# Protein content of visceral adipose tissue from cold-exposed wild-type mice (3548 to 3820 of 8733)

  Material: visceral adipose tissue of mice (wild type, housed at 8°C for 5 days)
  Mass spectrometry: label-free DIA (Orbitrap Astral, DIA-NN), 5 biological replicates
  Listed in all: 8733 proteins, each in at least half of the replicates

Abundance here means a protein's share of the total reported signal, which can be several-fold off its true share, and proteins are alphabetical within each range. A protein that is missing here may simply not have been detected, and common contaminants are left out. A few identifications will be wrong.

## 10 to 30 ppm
  Abcb7 – Iron-sulfur clusters transporter ABCB7, mitochondrial
  Acin1 – Apoptotic chromatin condensation inducer in the nucleus
  Afg1l – AFG1-like ATPase
  Akt1 – RAC-alpha serine/threonine-protein kinase
  Amacr – Alpha-methylacyl-CoA racemase
  Amt – Aminomethyltransferase, mitochondrial
  Angptl2 – Angiopoietin-related protein 2
  Ap1s1 – AP-1 complex subunit sigma-1A
  Ascc3 – Activating signal cointegrator 1 complex subunit 3
  Atp6v0c – V-type proton ATPase 16 kDa proteolipid subunit c
  Atpaf2 – ATP synthase mitochondrial F1 complex assembly factor 2
  B4gat1 – Beta-1,4-glucuronyltransferase 1
  Bcap29 – B-cell receptor-associated protein 29
  Bcl2 – Apoptosis regulator Bcl-2
  Bcs1l – Mitochondrial chaperone BCS1
  Becn1 – Beclin-1
  Bicd2 – Protein bicaudal D homolog 2
  Bola1 – BolA-like protein 1
  Bola2 – BolA-like protein 2
  Borcs7 – BLOC-1-related complex subunit 7
  Brcc3 – Lys-63-specific deubiquitinase BRCC36
  Btd – Biotinidase
  C2 – Complement C2
  C5ar1 – C5a anaphylatoxin chemotactic receptor 1
  Cask – Peripheral plasma membrane protein CASK
  Casp7 – Caspase-7
  Cbl – E3 ubiquitin-protein ligase CBL
  Cc2d1b – Coiled-coil and C2 domain-containing protein 1B
  Ccar1 – Cell division cycle and apoptosis regulator protein 1
  Ccm2 – Cerebral cavernous malformations protein 2 homolog
  Ccz1 – Vacuolar fusion protein CCZ1 homolog
  Cdk4 – Cyclin-dependent kinase 4
  Cers4 – Ceramide synthase 4
  Cert1 – Ceramide transfer protein
  Cfdp1 – Craniofacial development protein 1
  Cldn5 – Claudin-5
  Clpb – Mitochondrial disaggregase
  Cntfr – Ciliary neurotrophic factor receptor subunit alpha
  Coa7 – Cytochrome c oxidase assembly factor 7
  Cog4 – Conserved oligomeric Golgi complex subunit 4
  Commd1 – COMM domain-containing protein 1
  Commd4 – COMM domain-containing protein 4
  Coq4 – Ubiquinone biosynthesis protein COQ4 homolog, mitochondrial
  Coq8a – Atypical kinase COQ8A, mitochondrial
  Cox15 – Heme A synthase COX15
  Cox20 – Cytochrome c oxidase assembly protein COX20, mitochondrial
  Csnk2b – Casein kinase II subunit beta
  Ctdspl – CTD small phosphatase-like protein
  Ctps1 – CTP synthase 1
  Cul4a – Cullin-4A
  Ddx42 – ATP-dependent RNA helicase DDX42
  Diablo – Diablo IAP-binding mitochondrial protein
  Dkc1 – H/ACA ribonucleoprotein complex subunit DKC1
  Dnajb12 – DnaJ homolog subfamily B member 12
  Dtx3l – E3 ubiquitin-protein ligase DTX3L
  Eif2b1 – Translation initiation factor eIF2B subunit alpha
  Epb42 – Protein 4.2
  Ergic2 – Endoplasmic reticulum-Golgi intermediate compartment protein 2
  Exoc6 – Exocyst complex component 6
  Fam136a – Protein FAM136A
  Fblim1 – Filamin-binding LIM protein 1
  Fgd5 – FYVE, RhoGEF and PH domain-containing protein 5
  Fmnl3 – Formin-like protein 3
  Frk – Tyrosine-protein kinase FRK
  Gemin5 – Gem-associated protein 5
  Gfm2 – Ribosome-releasing factor 2, mitochondrial
  Ghdc – GH3 domain-containing protein
  Glipr2 – Golgi-associated plant pathogenesis-related protein 1
  Glmp – Glycosylated lysosomal membrane protein
  Golga4 – Golgin subfamily A member 4
  Golph3 – Golgi phosphoprotein 3
  Gpm6a – Neuronal membrane glycoprotein M6-a
  Gramd1b – Protein Aster-B
  Grap – GRB2-related adapter protein
  Gsk3a – Glycogen synthase kinase-3 alpha
  Gys2 – Glycogen [starch] synthase, liver
  Hspa13 – Heat shock 70 kDa protein 13
  Hspbp1 – Hsp70-binding protein 1
  Htra2 – Serine protease HTRA2, mitochondrial
  Hykk – Hydroxylysine kinase
  Igfbp7 – Insulin-like growth factor-binding protein 7
  Impact – Protein IMPACT
  Itprid2 – Protein ITPRID2
  Kbtbd11 – Kelch repeat and BTB domain-containing protein 11
  Kifbp – KIF-binding protein
  Lamtor2 – Ragulator complex protein LAMTOR2
  Lemd3 – Inner nuclear membrane protein Man1
  Lias – Lipoyl synthase, mitochondrial
  Lonp2 – Lon protease homolog 2, peroxisomal
  Lsm7 – U6 snRNA-associated Sm-like protein LSm7
  Lsp1 – Lymphocyte-specific protein 1
  Map3k2 – Mitogen-activated protein kinase kinase kinase 2
  Map6 – Microtubule-associated protein 6
  Mcee – Methylmalonyl-CoA epimerase, mitochondrial
  Mcm3 – DNA replication licensing factor MCM3
  Mcu – Calcium uniporter protein, mitochondrial
  Med16 – Mediator of RNA polymerase II transcription subunit 16
  Mfsd3 – Major facilitator superfamily domain-containing protein 3
  Mical3 – [F-actin]-monooxygenase MICAL3
  Mms19 – MMS19 nucleotide excision repair protein homolog
  Mob2 – MOB kinase activator 2
  Mocos – Molybdenum cofactor sulfurase
  Mrpl38 – Large ribosomal subunit protein mL38
  Mrpl39 – Large ribosomal subunit protein mL39
  Mrpl58 – Large ribosomal subunit protein mL62
  Mrpl9 – Large ribosomal subunit protein bL9m
  Mrps16 – Small ribosomal subunit protein bS16m
  Mrps21 – Small ribosomal subunit protein bS21m
  Msi2 – RNA-binding protein Musashi homolog 2
  Msrb2 – Methionine-R-sulfoxide reductase B2, mitochondrial
  Mta1 – Metastasis-associated protein MTA1
  Mybbp1a – Myb-binding protein 1A
  Nadk – NAD kinase
  Nfkb2 – Nuclear factor NF-kappa-B p100 subunit
  Nmnat3 – Nicotinamide/nicotinic acid mononucleotide adenylyltransferase 3
  Numb – Protein numb homolog
  Nup155 – Nuclear pore complex protein Nup155
  Nup37 – Nucleoporin Nup37
  Nup88 – Nuclear pore complex protein Nup88
  Oard1 – ADP-ribose glycohydrolase OARD1
  Oga – Protein O-GlcNAcase
  Otud6b – Deubiquitinase OTUD6B
  Oxr1 – Oxidation resistance protein 1
  Pam – Peptidyl-glycine alpha-amidating monooxygenase
  Pcolce – Procollagen C-endopeptidase enhancer 1
  Pcyox1l – Prenylcysteine oxidase 1-like
  Pdk3 – [Pyruvate dehydrogenase (acetyl-transferring)] kinase isozyme 3, mitochondrial
  Pelo – Protein pelota homolog
  Pex12 – Peroxisome assembly protein 12
  Pex5 – Peroxisomal targeting signal 1 receptor
  Pgm5 – Phosphoglucomutase-like protein 5
  Pigu – GPI-anchor transamidase component PIGU
  Pm20d1 – N-fatty-acyl-amino acid synthase/hydrolase PM20D1
  Podxl – Podocalyxin
  Pofut2 – GDP-fucose protein O-fucosyltransferase 2
  Polr2b – DNA-directed RNA polymerase II subunit RPB2
  Ppm1g – Protein phosphatase 1G
  Ppme1 – Protein phosphatase methylesterase 1
  Ppp2r5b – Serine/threonine-protein phosphatase 2A 56 kDa regulatory subunit beta isoform
  Ppp3cb – Serine/threonine-protein phosphatase 2B catalytic subunit beta isoform
  Proc – Vitamin K-dependent protein C
  Prpf31 – U4/U6 small nuclear ribonucleoprotein Prp31
  Prpf38b – Pre-mRNA-splicing factor 38B
  Pxmp4 – Peroxisomal membrane protein 4
  Q6PIU9 – Uncharacterized protein FLJ45252 homolog
  Rabl6 – Rab-like protein 6
  Raf1 – RAF proto-oncogene serine/threonine-protein kinase
  Rb1cc1 – RB1-inducible coiled-coil protein 1
  Rbm17 – Splicing factor 45
  Rbp7 – Retinoid-binding protein 7
  Relch – RAB11-binding protein RELCH
  Rhot2 – Mitochondrial Rho GTPase 2
  Ric8a – Chaperone Ric-8A
  Rpl37 – Large ribosomal subunit protein eL37
  Rprd1b – Regulation of nuclear pre-mRNA domain-containing protein 1B
  Saraf – Store-operated calcium entry-associated regulatory factor
  Sco2 – Protein SCO2 homolog, mitochondrial
  Scyl2 – SCY1-like protein 2
  Selenof – Selenoprotein F
  Selenoo – Protein adenylyltransferase SelO, mitochondrial
  Sephs1 – Selenide, water dikinase 1
  Septin6 – Septin-6
  Sestd1 – SEC14 domain and spectrin repeat-containing protein 1
  Sh2d3c – SH2 domain-containing protein 3C
  Sh3bp5l – SH3 domain-binding protein 5-like
  Shroom3 – Protein Shroom3
  Sirt5 – NAD-dependent protein deacylase sirtuin-5, mitochondrial
  Skp1 – S-phase kinase-associated protein 1
  Slc12a7 – Solute carrier family 12 member 7
  Slc29a1 – Equilibrative nucleoside transporter 1
  Slco2a1 – Solute carrier organic anion transporter family member 2A1
  Spast – Spastin
  Spata22 – Spermatogenesis-associated protein 22
  Stambp – STAM-binding protein
  Stat2 – Signal transducer and activator of transcription 2
  Stxbp6 – Syntaxin-binding protein 6
  Taok1 – Serine/threonine-protein kinase TAO1
  Tapbpl – Tapasin-related protein
  Tbc1d22a – TBC1 domain family member 22A
  Tbck – TBC domain-containing protein kinase-like protein
  Tes – Testin
  Thumpd1 – THUMP domain-containing protein 1
  Timm21 – Mitochondrial import inner membrane translocase subunit Tim21
  Timm22 – Mitochondrial import inner membrane translocase subunit Tim22
  Tmem104 – Transmembrane protein 104
  Tmem234 – Transmembrane protein 234
  Tnnc2 – Troponin C, skeletal muscle
  Top3b – DNA topoisomerase 3-beta-1
  Trappc2 – Trafficking protein particle complex subunit 2
  Trmt10c – tRNA methyltransferase 10 homolog C
  Ttc4 – Tetratricopeptide repeat protein 4
  Tubg1 – Tubulin gamma-1 chain
  Ublcp1 – Ubiquitin-like domain-containing CTD phosphatase 1
  Uckl1 – Uridine-cytidine kinase-like 1
  Upf2 – Regulator of nonsense transcripts 2
  Uros – Uroporphyrinogen-III synthase
  Usp47 – Ubiquitin carboxyl-terminal hydrolase 47
  Vamp2 – Vesicle-associated membrane protein 2
  Vmp1 – Vacuole membrane protein 1
  Vps37a – Vacuolar protein sorting-associated protein 37A
  Vps39 – Vam6/Vps39-like protein
  Vps8 – Vacuolar protein sorting-associated protein 8 homolog
  Washc1 – WASH complex subunit 1
  Wdr33 – pre-mRNA 3' end processing protein WDR33
  Wdr44 – WD repeat-containing protein 44
  Wdr5 – WD repeat-containing protein 5
  Wdr81 – WD repeat-containing protein 81
  Wipi1 – WD repeat domain phosphoinositide-interacting protein 1
  Wipi2 – WD repeat domain phosphoinositide-interacting protein 2
  Ybx3 – Y-box-binding protein 3
  Znf830 – Zinc finger protein 830

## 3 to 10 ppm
  Abcf3 – ATP-binding cassette sub-family F member 3
  Abracl – Costars family protein ABRACL
  Adcy5 – Adenylate cyclase type 5
  Anxa8 – Annexin A8
  Armc8 – Armadillo repeat-containing protein 8
  Axl – Tyrosine-protein kinase receptor UFO
  Bltp1 – Bridge-like lipid transfer protein family member 1
  Braf – Serine/threonine-protein kinase B-raf
  Ccny – Cyclin-Y
  Cdo1 – Cysteine dioxygenase type 1
  Cln5 – Bis(monoacylglycero)phosphate synthase CLN5
  Dapk3 – Death-associated protein kinase 3
  Dctn6 – Dynactin subunit 6
  Dip2a – Disco-interacting protein 2 homolog A
  Elovl1 – Very long chain fatty acid elongase 1
  Ephb2 – Ephrin type-B receptor 2
  Erc1 – ELKS/Rab6-interacting/CAST family member 1
  Fbxl20 – F-box/LRR-repeat protein 20
  Fhl2 – Four and a half LIM domains protein 2
  Galnt7 – N-acetylgalactosaminyltransferase 7
  Gna12 – Guanine nucleotide-binding protein subunit alpha-12
  Gprin3 – G protein-regulated inducer of neurite outgrowth 3
  Hsdl1 – Inactive hydroxysteroid dehydrogenase-like protein 1
  Igbp1 – Immunoglobulin-binding protein 1
  Ivns1abp – Influenza virus NS1A-binding protein homolog
  Iws1 – Protein IWS1 homolog
  Lyz2 – Lysozyme C-2
  Man1a1 – Mannosyl-oligosaccharide 1,2-alpha-mannosidase IA
  Mapre2 – Microtubule-associated protein RP/EB family member 2
  Mief1 – Mitochondrial dynamics protein MID51
  Mocs1 – Molybdenum cofactor biosynthesis protein 1
  Mpz – Myelin protein P0
  Mrps11 – Small ribosomal subunit protein uS11m
  Mrps25 – Small ribosomal subunit protein mS25
  Nckap1l – Nck-associated protein 1-like
  Ndrg3 – Protein NDRG3
  Nol6 – Nucleolar protein 6
  P01747 – Ig heavy chain V region 36-65
  Pcif1 – mRNA (2'-O-methyladenosine-N(6)-)-methyltransferase
  Pctp – Phosphatidylcholine transfer protein
  Phf5a – PHD finger-like domain-containing protein 5A
  Pi4k2a – Phosphatidylinositol 4-kinase type 2-alpha
  Pip4p1 – Type 1 phosphatidylinositol 4,5-bisphosphate 4-phosphatase
  Prorsd1 – Prolyl-tRNA synthetase associated domain-containing protein 1
  Rdh13 – Retinol dehydrogenase 13
  Rfk – Riboflavin kinase
  Rnf114 – E3 ubiquitin-protein ligase RNF114
  Scamp1 – Secretory carrier-associated membrane protein 1
  Sec14l2 – SEC14-like protein 2
  Selenot – Thioredoxin reductase-like selenoprotein T
  Sh3bp2 – SH3 domain-binding protein 2
  Slc35b2 – Adenosine 3'-phospho 5'-phosphosulfate transporter 1
  Smarcb1 – SWI/SNF-related matrix-associated actin-dependent regulator of chromatin subfamily B member 1
  Spryd7 – SPRY domain-containing protein 7
  Tigar – Fructose-2,6-bisphosphatase TIGAR
  Tmem192 – Transmembrane protein 192
  Tnpo2 – Transportin-2
  Tyw5 – tRNA wybutosine-synthesizing protein 5
  Usp8 – Ubiquitin carboxyl-terminal hydrolase 8
  Wdr24 – GATOR2 complex protein WDR24
  Zc3h15 – Zinc finger CCCH domain-containing protein 15
  Zc3h18 – Zinc finger CCCH domain-containing protein 18